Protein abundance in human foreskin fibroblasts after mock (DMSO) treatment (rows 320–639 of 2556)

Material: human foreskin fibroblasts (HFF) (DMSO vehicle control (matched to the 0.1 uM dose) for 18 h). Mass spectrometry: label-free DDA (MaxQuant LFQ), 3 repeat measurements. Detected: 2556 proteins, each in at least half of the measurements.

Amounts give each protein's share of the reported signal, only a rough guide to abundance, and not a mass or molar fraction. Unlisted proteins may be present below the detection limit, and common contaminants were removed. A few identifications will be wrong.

Lactadherin (MFGE8): 0.06%; Small ribosomal subunit protein uS14 (RPS29): 0.059%; PDZ and LIM domain protein 1 (PDLIM1): 0.059%; Dolichyl-diphosphooligosaccharide--protein glycosyltransferase subunit 2 (RPN2): 0.059%; Protein S100-A16 (S100A16): 0.059%; Heat shock 70 kDa protein 1A (HSPA1A/HSPA1B): 0.058%; F-actin-capping protein subunit alpha-2 (CAPZA2): 0.058%; Actin-related protein 2/3 complex subunit 3 (ARPC3): 0.058%; Ras-related protein Rab-7a (RAB7A): 0.058%; X-ray repair cross-complementing protein 6 (XRCC6): 0.057%; Stress-70 protein, mitochondrial (HSPA9): 0.057%; Small ribosomal subunit protein eS28 (RPS28): 0.057%; Nascent polypeptide-associated complex subunit alpha, muscle-specific form (NACA): 0.057%.
Glucosidase 2 subunit beta (PRKCSH): 0.057%; Large ribosomal subunit protein uL3 (RPL3): 0.057%; Charged multivesicular body protein 4a (CHMP4A): 0.056%; Poly(rC)-binding protein 2 (PCBP2): 0.056%; Neprilysin (MME): 0.056%; Dolichyl-diphosphooligosaccharide--protein glycosyltransferase 48 kDa subunit (DDOST): 0.056%; T-complex protein 1 subunit beta (CCT2): 0.056%; Nuclear transport factor 2 (NUTF2): 0.056%; RNA-binding protein 3 (RBM3): 0.056%; cAMP-dependent protein kinase type II-alpha regulatory subunit (PRKAR2A): 0.056%; Probable ATP-dependent RNA helicase DDX5 (DDX5): 0.055%; Small ribosomal subunit protein eS12 (RPS12): 0.055%; Small ribosomal subunit protein eS17 (RPS17): 0.054%.
Polyadenylate-binding protein 1 (PABPC1): 0.054%; Large ribosomal subunit protein eL20 (RPL18A): 0.054%; Rho GDP-dissociation inhibitor 1 (ARHGDIA): 0.054%; Cytochrome c oxidase subunit 4 isoform 1, mitochondrial (COX4I1): 0.054%; Src substrate cortactin (CTTN): 0.054%; Transportin-2 (TNPO2): 0.054%; Tubulin alpha-4A chain (TUBA4A): 0.053%; T-complex protein 1 subunit alpha (TCP1): 0.053%; T-complex protein 1 subunit theta (CCT8): 0.053%; T-complex protein 1 subunit gamma (CCT3): 0.053%; Poly(rC)-binding protein 1 (PCBP1): 0.053%; D-dopachrome decarboxylase (DDT/DDTL): 0.053%; UDP-glucose 6-dehydrogenase (UGDH): 0.053%.
Actin-related protein 2/3 complex subunit 4 (ARPC4): 0.052%; Small ribosomal subunit protein uS17 (RPS11): 0.052%; UV excision repair protein RAD23 homolog B (RAD23B): 0.052%; Serine hydroxymethyltransferase, mitochondrial (SHMT2): 0.052%; 10 kDa heat shock protein, mitochondrial (HSPE1): 0.052%; T-complex protein 1 subunit zeta (CCT6A): 0.052%; Acidic leucine-rich nuclear phosphoprotein 32 family member B (ANP32B): 0.052%; Septin-2 (SEPTIN2): 0.052%; Histone H1.2 (H1-2): 0.052%; Reticulocalbin-1 (RCN1): 0.051%; Atlastin-3 (ATL3): 0.051%; Alpha-N-acetylgalactosaminidase (NAGA): 0.051%; Prolyl 3-hydroxylase 1 (P3H1): 0.05%.
Transmembrane emp24 domain-containing protein 10 (TMED10): 0.05%; Histone H2AX (H2AX): 0.05%; Calpain-1 catalytic subunit (CAPN1): 0.05%; Adenosine 5'-monophosphoramidase HINT1 (HINT1): 0.05%; S-formylglutathione hydrolase (ESD): 0.05%; Histone H1.5 (H1-5): 0.05%; Probable ATP-dependent RNA helicase DDX17 (DDX17): 0.05%; Nuclear mitotic apparatus protein 1 (NUMA1): 0.05%; Myosin regulatory light polypeptide 9 (MYL9): 0.049%; Astrocytic phosphoprotein PEA-15 (PEA15): 0.049%; Large ribosomal subunit protein eL14 (RPL14): 0.049%; High mobility group protein B2 (HMGB2): 0.049%; Small ribosomal subunit protein uS19 (RPS15): 0.049%.
Malate dehydrogenase, cytoplasmic (MDH1): 0.049%; Cell division control protein 42 homolog (CDC42): 0.049%; Large ribosomal subunit protein eL38 (RPL38): 0.048%; Ribosome-binding protein 1 (RRBP1): 0.048%; Ras-related C3 botulinum toxin substrate 1 (RAC1/RAC3): 0.048%; Protein transport protein Sec61 subunit beta (SEC61B): 0.048%; 14-3-3 protein eta (YWHAH): 0.048%; Ras GTPase-activating protein-binding protein 1 (G3BP1): 0.048%; ATP-dependent RNA helicase A (DHX9): 0.047%; Tumor protein D54 (TPD52L2): 0.047%; Obg-like ATPase 1 (OLA1): 0.047%; Non-POU domain-containing octamer-binding protein (NONO): 0.047%; Proteasome subunit alpha type-7 (PSMA7): 0.046%.
Alpha-crystallin B chain (CRYAB): 0.046%; Large ribosomal subunit protein eL36 (RPL36): 0.046%; Prohibitin-2 (PHB2): 0.046%; Ragulator complex protein LAMTOR1 (LAMTOR1): 0.046%; Large ribosomal subunit protein uL13 (RPL13A): 0.046%; UTP--glucose-1-phosphate uridylyltransferase (UGP2): 0.046%; Glutaminase kidney isoform, mitochondrial (GLS): 0.046%; Lysosome membrane protein 2 (SCARB2): 0.046%; ATP synthase peripheral stalk subunit OSCP, mitochondrial (ATP5PO): 0.046%; Phosphoacetylglucosamine mutase (PGM3): 0.045%; Lipoma-preferred partner (LPP): 0.045%; Protein transport protein Sec61 subunit gamma (SEC61G): 0.045%, seen in 2 of 3; Serine/threonine-protein phosphatase PP1-alpha catalytic subunit (PPP1CA): 0.045%.
Eukaryotic translation initiation factor 3 subunit G (EIF3G): 0.045%; Enhancer of rudimentary homolog (ERH): 0.045%; Ubiquitin-like modifier-activating enzyme 1 (UBA1): 0.045%; Guanine nucleotide-binding protein G(I)/G(S)/G(O) subunit gamma-12 (GNG12): 0.045%; Rho-associated protein kinase 2 (ROCK2): 0.044%; Utrophin (UTRN): 0.044%; Brain acid soluble protein 1 (BASP1): 0.044%; Large ribosomal subunit protein uL1 (RPL10A): 0.044%; Large ribosomal subunit protein eL28 (RPL28): 0.044%, seen in 2 of 3; Transmembrane glycoprotein NMB (GPNMB): 0.044%; Small ribosomal subunit protein eS24 (RPS24): 0.044%; LIM domain only protein 7 (LMO7): 0.044%; Splicing factor 3B subunit 3 (SF3B3): 0.044%.
Myeloid-derived growth factor (MYDGF): 0.044%; Nuclear migration protein nudC (NUDC): 0.044%; Ezrin (EZR): 0.044%; Sterol carrier protein 2 (SCP2): 0.043%; ADP-ribosylation factor-like protein 8A (ARL8A): 0.043%; Importin-5 (IPO5): 0.043%; LIM domain and actin-binding protein 1 (LIMA1): 0.043%; Glycogen phosphorylase, brain form (PYGB): 0.043%; Vesicle-trafficking protein SEC22b (SEC22B): 0.043%; Isoleucine--tRNA ligase, cytoplasmic (IARS1): 0.043%; Guanine nucleotide-binding protein G(i) subunit alpha-2 (GNAI2): 0.043%; Small ubiquitin-related modifier 2 (SUMO2): 0.043%, seen in 2 of 3; Ubiquitin carboxyl-terminal hydrolase 15 (USP15): 0.043%.
Small ribosomal subunit protein eS26 (RPS26/RPS26P11): 0.043%, seen in 2 of 3; Beta-hexosaminidase subunit alpha (HEXA): 0.043%; Myosin light chain kinase, smooth muscle (MYLK): 0.043%; Vesicle transport protein GOT1B (GOLT1B): 0.043%; SERPINE1 mRNA-binding protein 1 (SERBP1): 0.043%; Vacuolar protein sorting-associated protein 29 (VPS29): 0.043%; Coatomer subunit epsilon (COPE): 0.043%; HLA class I histocompatibility antigen, A alpha chain (HLA-A): 0.042%; Prostaglandin E synthase 3 (PTGES3): 0.042%; Reticulocalbin-3 (RCN3): 0.042%; 6-phosphogluconolactonase (PGLS): 0.042%; Serine/arginine-rich splicing factor 6 (SRSF6): 0.042%; Myoferlin (MYOF): 0.042%.
Ras-related protein Rab-1B (RAB1B): 0.042%; Tubulin alpha-1C chain (TUBA1C): 0.041%; Calpain-2 catalytic subunit (CAPN2): 0.041%; RNA-binding motif protein, X chromosome (RBMX): 0.041%; Vacuolar protein sorting-associated protein 35 (VPS35): 0.041%; Proteasome subunit beta type-1 (PSMB1): 0.041%; 6-phosphogluconate dehydrogenase, decarboxylating (PGD): 0.041%; Heat shock protein 105 kDa (HSPH1): 0.041%; Clathrin light chain A (CLTA): 0.041%; EH domain-containing protein 1 (EHD1): 0.041%; Translocon-associated protein subunit alpha (SSR1): 0.041%; Inhibitor of nuclear factor kappa-B kinase-interacting protein (IKBIP): 0.041%; Ribonuclease inhibitor (RNH1): 0.041%.
Glycogen [starch] synthase, muscle (GYS1): 0.04%, seen in 2 of 3; Small COPII coat GTPase SAR1A (SAR1A): 0.04%; ERO1-like protein alpha (ERO1A): 0.04%; Large ribosomal subunit protein eL6 (RPL6): 0.04%; Heat shock protein beta-6 (HSPB6): 0.04%; Ras-related protein Rab-10 (RAB10): 0.04%; Platelet-activating factor acetylhydrolase IB subunit alpha2 (PAFAH1B2): 0.04%; Lysosomal protective protein (CTSA): 0.04%; Heterogeneous nuclear ribonucleoprotein A3 (HNRNPA3): 0.04%; Large ribosomal subunit protein uL15 (RPL27A): 0.04%; Integrin alpha-2 (ITGA2): 0.039%; Transforming protein RhoA (RHOA): 0.039%; Mediator of RNA polymerase II transcription subunit 1 (MED1): 0.039%.
Proteasome subunit beta type-5 (PSMB5): 0.039%; Eukaryotic translation initiation factor 3 subunit L (EIF3L): 0.039%; Protein Niban 2 (NIBAN2): 0.039%; Kinectin (KTN1): 0.039%; Centrosomal protein of 192 kDa (CEP192): 0.039%; Prolow-density lipoprotein receptor-related protein 1 (LRP1): 0.039%; Ubiquitin-conjugating enzyme E2 N (UBE2N/UBE2NL): 0.039%; UDP-N-acetylhexosamine pyrophosphorylase (UAP1): 0.039%; ATP synthase peripheral stalk subunit b, mitochondrial (ATP5PB): 0.039%; RNA-splicing ligase RtcB homolog (RTCB): 0.039%; Proteasome subunit beta type-6 (PSMB6): 0.038%; Basigin (BSG): 0.038%; Ubiquitin carboxyl-terminal hydrolase 14 (USP14): 0.038%.
Dynactin subunit 1 (DCTN1): 0.038%; Adipocyte plasma membrane-associated protein (APMAP): 0.038%; Protein ERGIC-53 (LMAN1): 0.038%; ATP-dependent 6-phosphofructokinase, platelet type (PFKP): 0.038%; Protein phosphatase 1 regulatory subunit 12A (PPP1R12A): 0.038%; Translin (TSN): 0.038%; Leukocyte elastase inhibitor (SERPINB1): 0.038%; Monocarboxylate transporter 4 (SLC16A3): 0.038%; Glutamine--fructose-6-phosphate aminotransferase [isomerizing] 1 (GFPT1): 0.037%; Ribosome maturation protein SBDS (SBDS): 0.037%; Ubiquitin-like protein NEDD8 (NEDD8): 0.037%; Stress-induced-phosphoprotein 1 (STIP1): 0.037%; Isocitrate dehydrogenase [NADP], mitochondrial (IDH2): 0.037%.
Ferritin light chain (FTL): 0.037%; Scaffold protein ILK (ILK): 0.037%; AP-2 complex subunit beta (AP2B1): 0.037%; Ras-related protein Rab-11B (RAB11B): 0.037%; Adenosylhomocysteinase (AHCY): 0.037%; Protein NOXP20 (FAM114A1): 0.037%; Large ribosomal subunit protein eL34 (RPL34): 0.037%; Eukaryotic translation initiation factor 3 subunit E (EIF3E): 0.037%; Acetyl-CoA acetyltransferase, mitochondrial (ACAT1): 0.037%; Interferon-induced transmembrane protein 3 (IFITM3/IFITM2/IFITM1): 0.037%; Peptidyl-prolyl cis-trans isomerase FKBP9 (FKBP9): 0.037%; Small nuclear ribonucleoprotein-associated proteins B and B' (SNRPB/SNRPN): 0.037%; T-complex protein 1 subunit delta (CCT4): 0.037%.
AP-2 complex subunit alpha-1 (AP2A1): 0.036%; Caprin-1 (CAPRIN1): 0.036%; Keratin, type I cytoskeletal 18 (KRT18): 0.036%; Eukaryotic translation initiation factor 3 subunit I (EIF3I): 0.036%; Eukaryotic initiation factor 4A-II (EIF4A2): 0.036%; Superoxide dismutase [Mn], mitochondrial (SOD2): 0.036%; Protein transport protein Sec31A (SEC31A): 0.036%; UMP-CMP kinase (CMPK1): 0.036%; Large ribosomal subunit protein eL19 (RPL19): 0.036%; Prohibitin 1 (PHB1): 0.036%; Asparagine--tRNA ligase, cytoplasmic (NARS1): 0.036%; F-actin-capping protein subunit alpha-1 (CAPZA1): 0.036%; Spectrin beta chain, non-erythrocytic 1 (SPTBN1): 0.035%.
Sorting nexin-3 (SNX3): 0.035%; SPARC (SPARC): 0.035%; Proteasome activator complex subunit 2 (PSME2): 0.035%; Small ribosomal subunit protein eS8 (RPS8): 0.035%; Dynactin subunit 2 (DCTN2): 0.035%; Coatomer subunit alpha (COPA): 0.035%; Cullin-associated NEDD8-dissociated protein 1 (CAND1): 0.035%; Cytoplasmic dynein 1 intermediate chain 2 (DYNC1I2): 0.035%; Eukaryotic translation initiation factor 3 subunit M (EIF3M): 0.035%; Nucleosome assembly protein 1-like 4 (NAP1L4): 0.035%; Ubiquitin thioesterase OTUB1 (OTUB1): 0.035%; Serine/arginine-rich splicing factor 3 (SRSF3): 0.035%; Eukaryotic translation initiation factor 2 subunit 3 (EIF2S3/EIF2S3B): 0.035%.
Cytochrome b-c1 complex subunit Rieske, mitochondrial (UQCRFS1/UQCRFS1P1): 0.035%; ATP-dependent RNA helicase DDX1 (DDX1): 0.034%; Epoxide hydrolase 1 (EPHX1): 0.034%; RNA-binding motif, single-stranded-interacting protein 2 (RBMS2): 0.034%; Bifunctional glutamate/proline--tRNA ligase (EPRS1): 0.034%; Phosphatidylinositol-binding clathrin assembly protein (PICALM): 0.034%; Mitogen-activated protein kinase 1 (MAPK1): 0.034%; TATA-binding protein-associated factor 2N (TAF15): 0.034%; Large ribosomal subunit protein eL18 (RPL18): 0.034%; Ras GTPase-activating protein-binding protein 2 (G3BP2): 0.034%; Proteasome subunit alpha type-3 (PSMA3): 0.034%; THO complex subunit 4 (ALYREF): 0.034%; Stomatin (STOM): 0.034%.
Annexin A4 (ANXA4): 0.034%; 26S proteasome non-ATPase regulatory subunit 14 (PSMD14): 0.034%; Dystonin (DST): 0.034%; Eukaryotic translation initiation factor 3 subunit A (EIF3A): 0.033%; Emerin (EMD): 0.033%; Xaa-Pro dipeptidase (PEPD): 0.033%; Lamin-B1 (LMNB1): 0.033%; Nesprin-1 (SYNE1): 0.033%; 26S proteasome non-ATPase regulatory subunit 5 (PSMD5): 0.033%; Bifunctional purine biosynthesis protein ATIC (ATIC): 0.033%; Elongation factor Tu, mitochondrial (TUFM): 0.033%; Serpin B6 (SERPINB6): 0.033%; Ribose-phosphate pyrophosphokinase 1 (PRPS1): 0.033%.
Pre-mRNA-processing-splicing factor 8 (PRPF8): 0.033%; Vigilin (HDLBP): 0.033%; X-ray repair cross-complementing protein 5 (XRCC5): 0.033%; Peptidyl-prolyl cis-trans isomerase FKBP3 (FKBP3): 0.033%; Nucleosome assembly protein 1-like 1 (NAP1L1): 0.033%; Microtubule-actin cross-linking factor 1, isoforms 1/2/3/4/5 (MACF1): 0.033%; Cell division cycle 5-like protein (CDC5L): 0.033%; Platelet-derived growth factor receptor beta (PDGFRB): 0.033%; Branched-chain-amino-acid aminotransferase, cytosolic (BCAT1): 0.033%; Proteasome subunit alpha type-4 (PSMA4): 0.032%; Lactoylglutathione lyase (GLO1): 0.032%; Eukaryotic translation initiation factor 2 subunit 2 (EIF2S2): 0.032%; Flavin reductase (NADPH) (BLVRB): 0.032%.
Importin-7 (IPO7): 0.032%; G-rich sequence factor 1 (GRSF1): 0.032%; Succinate dehydrogenase [ubiquinone] flavoprotein subunit, mitochondrial (SDHA): 0.032%; Cleavage and polyadenylation specificity factor subunit 5 (NUDT21): 0.032%; Small nuclear ribonucleoprotein E (SNRPE): 0.032%, seen in 2 of 3; Collagen alpha-2(VI) chain (COL6A2): 0.032%; Proteasome subunit alpha type-2 (PSMA2): 0.032%; Membrane-associated progesterone receptor component 2 (PGRMC2): 0.032%; Protein transport protein Sec61 subunit alpha isoform 1 (SEC61A1): 0.032%; Far upstream element-binding protein 2 (KHSRP): 0.032%; Heterogeneous nuclear ribonucleoprotein Q (SYNCRIP): 0.032%; 26S proteasome non-ATPase regulatory subunit 2 (PSMD2): 0.032%; Microtubule-associated protein RP/EB family member 1 (MAPRE1): 0.032%.
Very long-chain specific acyl-CoA dehydrogenase, mitochondrial (ACADVL): 0.032%; Calpastatin (CAST): 0.032%; DnaJ homolog subfamily B member 11 (DNAJB11): 0.031%; Pyridoxal kinase (PDXK): 0.031%; Eukaryotic translation initiation factor 5 (EIF5): 0.031%; C-1-tetrahydrofolate synthase, cytoplasmic (MTHFD1): 0.031%; Transmembrane 9 superfamily member 2 (TM9SF2): 0.031%; Endoplasmic reticulum resident protein 29 (ERP29): 0.031%; Microtubule-associated protein 1A (MAP1A): 0.031%; Sodium/potassium-transporting ATPase subunit alpha-1 (ATP1A1): 0.031%; Septin-9 (SEPTIN9): 0.031%; Multifunctional procollagen lysine hydroxylase and glycosyltransferase LH3 (PLOD3): 0.031%; Proteasome subunit beta type-4 (PSMB4): 0.031%.
Far upstream element-binding protein 1 (FUBP1): 0.031%; 26S proteasome regulatory subunit 6B (PSMC4): 0.031%; Proliferation-associated protein 2G4 (PA2G4): 0.031%; Phosphatidylinositol 4-kinase type 2-alpha (PI4K2A): 0.031%; Adapter SH3BGRL (SH3BGRL): 0.031%; Small nuclear ribonucleoprotein Sm D2 (SNRPD2): 0.031%; Arginine--tRNA ligase, cytoplasmic (RARS1): 0.031%; Four and a half LIM domains protein 2 (FHL2): 0.031%; Translocon-associated protein subunit delta (SSR4): 0.031%; Glutathione S-transferase LANCL1 (LANCL1): 0.03%; Tenascin (TNC): 0.03%; Gamma-aminobutyric acid receptor-associated protein (GABARAP): 0.03%; Cytochrome c oxidase subunit 2 (MT-CO2): 0.03%.
26S proteasome regulatory subunit 8 (PSMC5): 0.03%; Glia-derived nexin (SERPINE2): 0.03%; Cytochrome b-c1 complex subunit 2, mitochondrial (UQCRC2): 0.03%; Neutral amino acid transporter B(0) (SLC1A5): 0.03%; 26S proteasome regulatory subunit 10B (PSMC6): 0.03%; Hypoxia up-regulated protein 1 (HYOU1): 0.03%; Coatomer subunit delta (ARCN1): 0.03%; C-type mannose receptor 2 (MRC2): 0.03%; UDP-glucose:glycoprotein glucosyltransferase 1 (UGGT1): 0.03%; Elongin-C (ELOC): 0.03%; Thioredoxin-dependent peroxide reductase, mitochondrial (PRDX3): 0.03%; Hepatoma-derived growth factor (HDGF): 0.03%; Extended synaptotagmin-1 (ESYT1): 0.03%.
Leucine-rich repeat-containing protein 47 (LRRC47): 0.03%; Interleukin enhancer-binding factor 3 (ILF3): 0.03%; RNA transcription, translation and transport factor protein (RTRAF): 0.03%; Carbonyl reductase [NADPH] 1 (CBR1): 0.03%; DNA-dependent protein kinase catalytic subunit (PRKDC): 0.03%; Puromycin-sensitive aminopeptidase (NPEPPS): 0.029%; Electron transfer flavoprotein subunit alpha, mitochondrial (ETFA): 0.029%; Dipeptidyl peptidase 1 (CTSC): 0.029%.